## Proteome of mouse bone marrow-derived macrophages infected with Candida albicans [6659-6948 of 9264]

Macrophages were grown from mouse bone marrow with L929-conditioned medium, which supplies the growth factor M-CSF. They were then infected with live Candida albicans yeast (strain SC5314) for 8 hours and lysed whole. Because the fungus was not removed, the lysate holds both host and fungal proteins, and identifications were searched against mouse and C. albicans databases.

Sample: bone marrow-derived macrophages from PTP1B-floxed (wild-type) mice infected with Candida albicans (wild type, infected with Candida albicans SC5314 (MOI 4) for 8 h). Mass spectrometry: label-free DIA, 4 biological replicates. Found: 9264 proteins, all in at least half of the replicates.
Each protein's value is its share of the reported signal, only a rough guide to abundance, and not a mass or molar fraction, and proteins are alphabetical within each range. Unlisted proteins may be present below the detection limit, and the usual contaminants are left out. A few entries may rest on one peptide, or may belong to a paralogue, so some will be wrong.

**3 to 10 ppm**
Symbol	Accession	Protein name	Organism
Aatk	Q80YE4	Serine/threonine-protein kinase LMTK1	Mus musculus
CAALFM_C209910CA	A0A1D8PIL6	Dolichyl-diphosphooligosaccharide--protein glycosyltransferase subunit 4	Candida albicans
Ccna2	P51943	Cyclin-A2	Mus musculus
Cd5l	Q9QWK4	CD5 antigen-like	Mus musculus
CGR1	P56553	Cell growth-regulated gene 1 protein	Candida albicans
Cnot11	Q9CWN7	CCR4-NOT transcription complex subunit 11	Mus musculus
COG4	Q59T37	Conserved oligomeric Golgi complex subunit 4	Candida albicans
Col18a1	P39061	Collagen alpha-1(XVIII) chain	Mus musculus
Cuta	Q9CQ89	Protein CutA	Mus musculus
EXG2	Q5AIA1	Glucan 1,3-beta-glucosidase 2	Candida albicans
Fads2	Q9Z0R9	Acyl-CoA 6-desaturase	Mus musculus
Fam3a	Q9D8T0	Protein FAM3A	Mus musculus
Fbxw11	Q5SRY7	F-box/WD repeat-containing protein 11	Mus musculus
Fto	Q8BGW1	Alpha-ketoglutarate-dependent dioxygenase FTO	Mus musculus
Gfm2	Q8R2Q4	Ribosome-releasing factor 2, mitochondrial	Mus musculus
Gtf2e1	Q9D0D5	General transcription factor IIE subunit 1	Mus musculus
Hyal1	Q91ZJ9	Hyaluronidase-1	Mus musculus
IRO1	Q5AJ77	Transcription factor IRO1	Candida albicans
Kcnk6	Q3TBV4	Potassium channel subfamily K member 6	Mus musculus
KEX1	Q5AFP8	Pheromone-processing carboxypeptidase KEX1	Candida albicans
Kri1	Q8VDQ9	Protein KRI1 homolog	Mus musculus
Lonp2	Q9DBN5	Lon protease homolog 2, peroxisomal	Mus musculus
Lrrc20	Q8CI70	Leucine-rich repeat-containing protein 20	Mus musculus
Mpc1	P63030	Mitochondrial pyruvate carrier 1	Mus musculus
Mrpl28	Q9D1B9	Large ribosomal subunit protein bL28m	Mus musculus
Mrps18b	Q99N84	Small ribosomal subunit protein mS40	Mus musculus
Naaa	Q9D7V9	N-acylethanolamine-hydrolyzing acid amidase	Mus musculus
NCS2	Q59ZY9	Cytoplasmic tRNA 2-thiolation protein 2	Candida albicans
Nelfa	Q8BG30	Negative elongation factor A	Mus musculus
Nop14	Q8R3N1	Nucleolar protein 14	Mus musculus
NUP85	Q5ANL4	Nuclear pore complex protein Nup85	Candida albicans
orf19.10023	Q5A9Z7	Putative uridine kinase	Candida albicans
orf19.10385	Q5A1F2	Sorting nexin 1	Candida albicans
orf19.10860	A0A1D8PCJ0	Uncharacterized protein	Candida albicans
orf19.10861	A0A1D8PCJ4	NADH:ubiquinone oxidoreductase intermediate-associated protein 30 domain-containing protein	Candida albicans
orf19.11368	Q59V65	Uncharacterized protein	Candida albicans
orf19.12505	A0A1D8PLX4	tRNA (Guanosine(18)-2'-O)-methyltransferase	Candida albicans
orf19.13496	A0A1D8PC71	CCR4-NOT core subunit	Candida albicans
orf19.13651	A0A1D8PDR9	Ubiquitin carboxyl-terminal hydrolase	Candida albicans
orf19.13944	Q59PU1	Transcription elongation factor 1 homolog	Candida albicans
orf19.3366.1	A0A1D8PLS9	NADH-ubiquinone oxidoreductase 9.5 kDa subunit	Candida albicans
orf19.6979	A0A1D8PK91	DUF21-domain-containing protein	Candida albicans
orf19.7798	Q59LU6	Triglyceride lipase	Candida albicans
orf19.7829	A0A1D8PI97	Uncharacterized protein	Candida albicans
Pfn3	Q9DAD6	Profilin-3	Mus musculus
PRB1	Q59Z57	Prb1p	Candida albicans
Retsat	Q64FW2	All-trans-retinol 13,14-reductase	Mus musculus
RHB1	Q5ANA9	Putative GTPase	Candida albicans
RIM2	Q59TD1	Mitochondrial thiamine pyrophosphate carrier 1	Candida albicans
Rnf121	Q8R1Z9	E3 ubiquitin ligase Rnf121	Mus musculus
Rrp1b	Q91YK2	Ribosomal RNA processing protein 1 homolog B	Mus musculus
RTG1	Q5APP3	Rtg1p	Candida albicans
Rufy2	Q8R4C2	RUN and FYVE domain-containing protein 2	Mus musculus
Runx1	Q03347	Runt-related transcription factor 1	Mus musculus
Rusf1	Q91W34	RUS family member 1	Mus musculus
Sars2	Q9JJL8	Serine--tRNA ligase, mitochondrial	Mus musculus
Selenoi	Q80TA1	Ethanolaminephosphotransferase 1	Mus musculus
Sh3tc1	Q3TXV8	Q3SH3 domain-containing protein	Mus musculus
Stat5a	P42230	Signal transducer and activator of transcription 5A	Mus musculus
SWI1	Q59UR3	Swi1p	Candida albicans
Tp53rkb	Q99PW4	EKC/KEOPS complex subunit Tp53rkb	Mus musculus
Ubp1	Q811S7	Upstream-binding protein 1	Mus musculus
UTR4	Q5AM80	Enolase-phosphatase E1	Candida albicans
Xrcc1	Q60596	DNA repair protein XRCC1	Mus musculus
Yif1a	Q91XB7	Protein YIF1A	Mus musculus
YSH1	Q59P50	Endoribonuclease YSH1	Candida albicans
Zc2hc1a	Q8BJH1	Zinc finger C2HC domain-containing protein 1A	Mus musculus
Zfand5	O88878	AN1-type zinc finger protein 5	Mus musculus
Zfyve19	Q9DAZ9	Abscission/NoCut checkpoint regulator	Mus musculus

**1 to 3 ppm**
Gene name	Accession	Name	Matched species
Aatf	Q9JKX4	Protein AATF	Mus musculus
Abca1	P41233	Phospholipid-transporting ATPase ABCA1	Mus musculus
Abitram	Q80ZQ9	Protein Abitram	Mus musculus
ADF1	P46589	Adherence factor	Candida albicans
AIM21	Q5AP87	Altered inheritance of mitochondria protein 21	Candida albicans
Akap9	Q70FJ1	A-kinase anchor protein 9	Mus musculus
Ankrd52	Q8BTI7	Serine/threonine-protein phosphatase 6 regulatory ankyrin repeat subunit C	Mus musculus
Ankzf1	Q80UU1	tRNA endonuclease ANKZF1	Mus musculus
B3galt6	Q91Z92	Beta-1,3-galactosyltransferase 6	Mus musculus
Bacc1	Q9DCT6	BPTF-associated chromatin complex component 1	Mus musculus
Bckdk	O55028	Branched-chain alpha-ketoacid dehydrogenase kinase	Mus musculus
Bcl2l11	O54918	Bcl-2-like protein 11	Mus musculus
Cask	O70589	Peripheral plasma membrane protein CASK	Mus musculus
Ccdc51	Q3URS9	Mitochondrial potassium channel	Mus musculus
Ccny	Q8BGU5	Cyclin-Y	Mus musculus
Cd53	Q61451	Leukocyte surface antigen CD53	Mus musculus
Cdc123	Q8CII2	Translation initiation factor eIF2 assembly protein	Mus musculus
CDC34	Q5AH09	SCF E2 ubiquitin-protein ligase catalytic subunit	Candida albicans
Cenpv	Q9CXS4	Centromere protein V	Mus musculus
Chaf1b	Q9D0N7	Chromatin assembly factor 1 subunit B	Mus musculus
Coq9	Q8K1Z0	Ubiquinone biosynthesis protein COQ9, mitochondrial	Mus musculus
Cox7a2	P48771	Cytochrome c oxidase subunit 7A2, mitochondrial	Mus musculus
Ctc1	Q5SUQ9	CST complex subunit CTC1	Mus musculus
Cxcl10	P17515	C-X-C motif chemokine 10	Mus musculus
DBF2	Q59KM8	Cell cycle protein kinase DBF2	Candida albicans
Ddx54	Q8K4L0	ATP-dependent RNA helicase DDX54	Mus musculus
DFI1	Q5AFI4	Cell-surface associated glycoprotein DFI1	Candida albicans
Dnajb14	Q149L6	DnaJ homolog subfamily B member 14	Mus musculus
ECM15	A0A1D8PKH0	Ecm15p	Candida albicans
Eef1akmt4	P0DPE0	EEF1A lysine methyltransferase 4	Mus musculus
Eif2ak4	Q9QZ05	eIF-2-alpha kinase GCN2	Mus musculus
Ell	O08856	RNA polymerase II elongation factor ELL	Mus musculus
Eri3	Q8C460	ERI1 exoribonuclease 3	Mus musculus
ESA1	Q5A7Q2	Histone acetyltransferase ESA1	Candida albicans
EVP1	A0A1D8PKU6	Uncharacterized protein	Candida albicans
EXO70	Q5AH25	Exocyst complex protein EXO70	Candida albicans
EXO84	Q59XM1	Exocyst complex component EXO84	Candida albicans
F8a1	Q00558	40-kDa huntingtin-associated protein	Mus musculus
Fam241a	Q9CZL2	Uncharacterized protein FAM241A	Mus musculus
FCA1	P78594	Cytosine deaminase	Candida albicans
Fcgrt	Q61559	IgG receptor FcRn large subunit p51	Mus musculus
Fcsk	Q7TMC8	L-fucose kinase	Mus musculus
FGR44	Q5AND6	Fgr44p	Candida albicans
Fibp	Q9JI19	Acidic fibroblast growth factor intracellular-binding protein	Mus musculus
Filip1l	Q6P6L0	Filamin A-interacting protein 1-like	Mus musculus
Fntb	Q8K2I1	Protein farnesyltransferase subunit beta	Mus musculus
Foxk1	P42128	Forkhead box protein K1	Mus musculus
Galnt12	Q8BGT9	Polypeptide N-acetylgalactosaminyltransferase 12	Mus musculus
Gbp5	Q8CFB4	Guanylate-binding protein 5	Mus musculus
Glt8d1	Q6NSU3	Glycosyltransferase 8 domain-containing protein 1	Mus musculus
Gnptab	Q69ZN6	N-acetylglucosamine-1-phosphotransferase subunits alpha/beta	Mus musculus
Golm1	Q91XA2	Golgi membrane protein 1	Mus musculus
GOR1	A0A1D8PCW3	Glyoxylate reductase	Candida albicans
Gsdme	Q9Z2D3	Gasdermin-E	Mus musculus
GST2	Q5AFB4	Gst2p	Candida albicans
Gstt2	Q61133	Glutathione S-transferase theta-2	Mus musculus
Gtf3c4	Q8BMQ2	General transcription factor 3C polypeptide 4	Mus musculus
GYP5	A0A1D8PIQ7	Oxidant-induced cell-cycle arrest protein 5	Candida albicans
Hddc2	Q3SXD3	5'-deoxynucleotidase HDDC2	Mus musculus
Il3ra	P26952	Interleukin-3 receptor subunit alpha	Mus musculus
IML2	Q59ZW2	Inclusion body clearance protein IML2	Candida albicans
Imp4	Q8VHZ7	U3 small nucleolar ribonucleoprotein protein IMP4	Mus musculus
IMP4	Q59X74	SnoRNA-binding rRNA-processing protein	Candida albicans
Inpp5k	Q8C5L6	Inositol polyphosphate 5-phosphatase K	Mus musculus
IntS13	Q8QZV7	Integrator complex subunit 13	Mus musculus
Ints14	Q8R3P6	Integrator complex subunit 14	Mus musculus
Ints8	Q80V86	Integrator complex subunit 8	Mus musculus
Jun	P05627	Transcription factor Jun	Mus musculus
LRG1	A0A1D8PRQ6	Lrg1p	Candida albicans
Lsm1	Q8VC85	U6 snRNA-associated Sm-like protein LSm1	Mus musculus
Mapk7	Q9WVS8	Mitogen-activated protein kinase 7	Mus musculus
MDL1	Q5A951	ATP-binding cassette permease	Candida albicans
MET3	Q9Y872	Sulfate adenylyltransferase	Candida albicans
Mettl26	Q9DCS2	Methyltransferase-like 26	Mus musculus
Mib1	Q80SY4	E3 ubiquitin-protein ligase MIB1	Mus musculus
MRH4	Q59S59	ATP-dependent RNA helicase MRH4, mitochondrial	Candida albicans
MRP2	Q5AJZ7	Mitochondrial 37S ribosomal protein MRP2	Candida albicans
Mrpl14	Q9D1I6	Large ribosomal subunit protein uL14m	Mus musculus
Mrpl17	Q9D8P4	Large ribosomal subunit protein bL17m	Mus musculus
Mrps11	Q9DCA2	Small ribosomal subunit protein uS11m	Mus musculus
Mrps17	Q9CQE3	Small ribosomal subunit protein uS17m	Mus musculus
MSB2	A0A1D8PGF8	Msb2p	Candida albicans
MSW1	Q5AG80	tryptophan--tRNA ligase	Candida albicans
Mtatp8	P03930	ATP synthase F(0) complex subunit 8	Mus musculus
MTG2	Q59PR1	Putative GTPase	Candida albicans
MTR2	A0A1D8PIR7	Mtr2p	Candida albicans
Nacc1	Q7TSZ8	Nucleus accumbens-associated protein 1	Mus musculus
NAD1	Q9B8D6	NADH-ubiquinone oxidoreductase chain 1	Candida albicans
NAD3	Q9B8D1	NADH-ubiquinone oxidoreductase chain 3	Candida albicans
NCB2	Q5A0I6	Negative cofactor 2 transcription regulator complex subunit	Candida albicans
Ndufaf3	Q9JKL4	NADH dehydrogenase [ubiquinone] 1 alpha subcomplex assembly factor 3	Mus musculus
Ndufb8	Q9D6J5	NADH dehydrogenase [ubiquinone] 1 beta subcomplex subunit 8, mitochondrial	Mus musculus
Nedd1	P33215	Protein NEDD1	Mus musculus
Nenf	Q9CQ45	Neudesin	Mus musculus
Nipsnap1	O55125	Protein NipSnap homolog 1	Mus musculus
Nop10	Q9CQS2	H/ACA ribonucleoprotein complex subunit 3	Mus musculus
NOP14	Q5ANE4	SnoRNA-binding rRNA-processing protein	Candida albicans
NRI1	Q5ALY5	Uncharacterized protein	Candida albicans
Nt5dc3	Q3UHB1	5'-nucleotidase domain-containing protein 3	Mus musculus
Nudt19	P11930	Acyl-coenzyme A diphosphatase NUDT19	Mus musculus
NUP84	A0A1D8PLW7	Nuclear pore complex protein	Candida albicans
Ocrl	Q6NVF0	Inositol polyphosphate 5-phosphatase OCRL	Mus musculus
orf19.10114	A0A1D8PS32	Ribosome quality control complex subunit 2	Candida albicans
orf19.10226	A0A1D8PLN7	Elongator complex protein 2	Candida albicans
orf19.10569	Q5AI01	TLC domain-containing protein	Candida albicans
orf19.10725	A0A1D8PNU5	Usp domain-containing protein	Candida albicans
orf19.10872	A0A1D8PLT3	SRPBCC domain-containing protein	Candida albicans
orf19.10932	Q5A4L3	PWWP domain-containing protein	Candida albicans
orf19.11017	Q59ZI6	Early meiotic induction protein 1	Candida albicans
orf19.11489	A0A1D8PP61	2-dehydropantoate 2-reductase	Candida albicans
orf19.11593	A0A1D8PHM2	Nudix hydrolase domain-containing protein	Candida albicans
orf19.11738	A0A1D8PNF9	PUM-HD domain-containing protein	Candida albicans
orf19.12136	Q5AMI0	Uncharacterized protein	Candida albicans
orf19.12189	A0A1D8PEF8	Frequenin	Candida albicans
orf19.12259	A0A1D8PEK0	Uncharacterized protein	Candida albicans
orf19.12309	Q5APB9	OBG-type G domain-containing protein	Candida albicans
orf19.12692	A0A1D8PFG6	Uncharacterized protein	Candida albicans
orf19.12810	Q5A5P9	CID domain-containing protein	Candida albicans
orf19.1336.2	A0A1D8PRB8	COX assembly mitochondrial protein	Candida albicans
orf19.13592	A0A1D8PDZ2	Uncharacterized protein	Candida albicans
orf19.13613	A0A1D8PDW2	Putative oxidoreductase	Candida albicans
orf19.13639	A0A1D8PDT6	Putative ubiquitin-specific protease	Candida albicans
orf19.13911	Q5AGY0	Protein transport protein SEC23	Candida albicans
orf19.14010	A0A1D8PKZ5	Translin	Candida albicans
orf19.14032	Q5ADV1	Pre-mRNA-processing factor 19	Candida albicans
orf19.14213	A0A1D8PJQ9	Sphinganine-1-phosphate aldolase	Candida albicans
orf19.216.1	A0A1D8PIC2	Uncharacterized protein	Candida albicans
orf19.6225.1	A0A1D8PDY0	Uncharacterized protein	Candida albicans
orf19.6597	A0A1D8PU13	Cyclin-D1-binding protein 1-like N-terminal domain-containing protein	Candida albicans
orf19.7194	A0A1D8PRH4	Genetic interactor of prohibitin 7, mitochondrial	Candida albicans
orf19.7285	A0A1D8PTU2	Cleavage polyadenylation factor subunit	Candida albicans
orf19.7937	Q5AEG3	Uncharacterized protein	Candida albicans
orf19.8056	A0A1D8PDK0	Uncharacterized protein	Candida albicans
orf19.8461	A0A1D8PGY6	Protein CASP	Candida albicans
orf19.8494	A0A1D8PGU5	Uncharacterized protein	Candida albicans
orf19.8549	Q5A512	Uncharacterized protein	Candida albicans
orf19.8766	A0A1D8PP95	Ubiquitin carboxyl-terminal hydrolase	Candida albicans
orf19.9161	A0A1D8PGP5	Succinate dehydrogenase assembly factor 4, mitochondrial	Candida albicans
orf19.9351	A0A1D8PIK6	PI31 proteasome regulator C-terminal domain-containing protein	Candida albicans
orf19.9779.1	A0A1D8PHS1	Ribosome biogenesis protein SLX9	Candida albicans
Pan3	Q640Q5	PAN2-PAN3 deadenylation complex subunit Pan3	Mus musculus
Pank2	Q7M753	Pantothenate kinase 2, mitochondrial	Mus musculus
Pdcd2	P46718	Programmed cell death protein 2	Mus musculus
Pex16	Q91XC9	Peroxisomal membrane protein PEX16	Mus musculus
Pex3	Q9QXY9	Peroxisomal biogenesis factor 3	Mus musculus
PGA7	Q59UT5	GPI-anchored hemophore PGA7	Candida albicans
PHM5	A0A1D8PQR0	Endopolyphosphatase	Candida albicans
PHO4	A0A1D8PMD1	Phosphate-sensing transcription factor	Candida albicans
Pole3	Q9JKP7	DNA polymerase epsilon subunit 3	Mus musculus
Ppcs	Q8VDG5	Phosphopantothenate--cysteine ligase	Mus musculus
PPZ1	Q59U06	Serine/threonine-protein phosphatase	Candida albicans
PRC3	A0A1D8PDM9	Carboxypeptidase	Candida albicans
PRO1	A0A1D8PU95	Glutamate 5-kinase	Candida albicans
Psd3	Q2PFD7	PH and SEC7 domain-containing protein 3	Mus musculus
Pus10	Q9D3U0	tRNA pseudouridine synthase Pus10	Mus musculus
PUS7	A0A1D8PIN8	Pseudouridine synthase	Candida albicans
Q91WE4	Q91WE4	UPF0729 protein C18orf32 homolog	Mus musculus
Rab20	P35295	Ras-related protein Rab-20	Mus musculus
Rab29	Q91YQ1	Ras-related protein Rab-7L1	Mus musculus
Rbbp6	P97868	E3 ubiquitin-protein ligase RBBP6	Mus musculus
Relb	Q04863	Transcription factor RelB	Mus musculus
Rgs1	Q9JL25	Regulator of G-protein signaling 1	Mus musculus
Rif1	Q6PR54	Telomere-associated protein RIF1	Mus musculus
Ripk2	P58801	Receptor-interacting serine/threonine-protein kinase 2	Mus musculus
RIX1	Q59RA0	Pre-rRNA-processing protein RIX1	Candida albicans
Rmnd5a	Q80YQ8	E3 ubiquitin-protein ligase RMND5A	Mus musculus
Rnaset2a/Rnaset2b	C0HKG5	Ribonuclease T2-A	Mus musculus
RRP15	A0A1D8PIJ2	Rrp15p	Candida albicans
SAC7	A0A1D8PQG5	Sac7p	Candida albicans
Samtor	Q8BXK4	S-adenosylmethionine sensor upstream of mTORC1	Mus musculus
Sap30bp	Q02614	SAP30-binding protein	Mus musculus
Scamp5	Q9JKD3	Secretory carrier-associated membrane protein 5	Mus musculus
SEC15	A0A1D8PM29	Exocyst complex component SEC15	Candida albicans
SEC5	A0A1D8PQC5	Exocyst complex component SEC5	Candida albicans
Selenos	Q9BCZ4	Selenoprotein S	Mus musculus
Setd1a	E9PYH6	Histone-lysine N-methyltransferase SETD1A	Mus musculus
Sh3bp2	Q06649	SH3 domain-binding protein 2	Mus musculus
Sharpin	Q91WA6	Sharpin	Mus musculus
Sik3	Q6P4S6	Serine/threonine-protein kinase SIK3	Mus musculus
SKI2	Q5A337	SKI complex RNA helicase subunit	Candida albicans
Slc25a51	Q5HZI9	Mitochondrial nicotinamide adenine dinucleotide transporter SLC25A51	Mus musculus
Slc30a6	Q8BJM5	Zinc transporter 6	Mus musculus
Smarcad1	Q04692	SWI/SNF-related matrix-associated actin-dependent regulator of chromatin subfamily A containing DEAD/H box 1	Mus musculus
Snx24	Q9CRB0	Sorting nexin-24	Mus musculus
Sp1	O89090	Transcription factor Sp1	Mus musculus
SPB1	Q59KF3	AdoMet-dependent rRNA methyltransferase SPB1	Candida albicans
Spn	P15702	Leukosialin	Mus musculus
Srek1	Q8BZX4	Splicing regulatory glutamine/lysine-rich protein 1	Mus musculus
Ssr2	Q9CPW5	Translocon-associated protein subunit beta	Mus musculus
Tars2	Q3UQ84	Threonine--tRNA ligase, mitochondrial	Mus musculus
Tbc1d8b	A3KGB4	TBC1 domain family member 8B	Mus musculus
Tcp11l1	Q8BTG3	T-complex protein 11-like protein 1	Mus musculus
TEM1	A0A1D8PCX9	Ras family GTPase	Candida albicans
Thoc7	Q7TMY4	THO complex subunit 7 homolog	Mus musculus
TIM21	Q59VW7	Mitochondrial import inner membrane translocase subunit TIM21	Candida albicans
TIP20	A0A1D8PP62	Tip20p	Candida albicans
Tlr8	P58682	Toll-like receptor 8	Mus musculus
Tlr9	Q9EQU3	Toll-like receptor 9	Mus musculus
Tmem179b	Q9CY24	Transmembrane protein 179B	Mus musculus
Tmem41b	Q8K1A5	Transmembrane protein 41B	Mus musculus
Tnrc6a	Q3UHK8	Trinucleotide repeat-containing gene 6A protein	Mus musculus
TOA2	Q5AMM1	Transcription initiation factor IIA subunit 2	Candida albicans
Tor2a	Q8R1J9	Torsin-2A	Mus musculus
Trim33	Q99PP7	E3 ubiquitin-protein ligase TRIM33	Mus musculus
Trim65	Q8BFW4	E3 ubiquitin-protein ligase TRIM65	Mus musculus
Trir	Q9D735	Telomerase RNA component interacting RNase	Mus musculus
TSR2	Q5AI56	Tsr2p	Candida albicans
Usp18	Q9WTV6	Ubl carboxyl-terminal hydrolase 18	Mus musculus
Usp9y	F8VPU6	Ubiquitin carboxyl-terminal hydrolase 9Y	Mus musculus
VMA11	Q5AH00	V-type proton ATPase proteolipid subunit	Candida albicans
Vma12	Q5SYH2	Vacuolar ATPase assembly protein VMA12	Mus musculus
Vnn3	Q9QZ25	Vascular non-inflammatory molecule 3	Mus musculus
VPS2	Q5A501	ESCRT-III subunit protein	Candida albicans
Vps37a	Q8CHS8	Vacuolar protein sorting-associated protein 37A	Mus musculus
VPS51	A0A1D8PQ10	Vps51p	Candida albicans
VPS75	A0A1D8PT39	Uncharacterized protein	Candida albicans
Xpnpep3	B7ZMP1	Xaa-Pro aminopeptidase 3	Mus musculus
Yars2	Q8BYL4	Tyrosine--tRNA ligase, mitochondrial	Mus musculus
ZDS1	A0A1D8PM39	Zds1p	Candida albicans
Zfand2a	Q9JII7	AN1-type zinc finger protein 2A	Mus musculus
Znf22	Q9ERU3	Zinc finger protein 22	Mus musculus